**protein CREG1 isoform X1 (creg1.L), Xenopus laevis**

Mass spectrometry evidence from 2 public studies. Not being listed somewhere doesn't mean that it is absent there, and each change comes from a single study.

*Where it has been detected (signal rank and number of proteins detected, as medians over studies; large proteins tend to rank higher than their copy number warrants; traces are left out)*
oocytes; no. 3400 of 5100 (1 study)

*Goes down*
Xenopus laevis A6-MCI kidney epithelial cells (inducible Multicilin) | dexamethasone (48 h) vs not induced | 1.9× (n=3)
Xenopus laevis A6-MCI kidney epithelial cells (inducible Multicilin) | dexamethasone (72 h) vs not induced | 1.7× (n=3)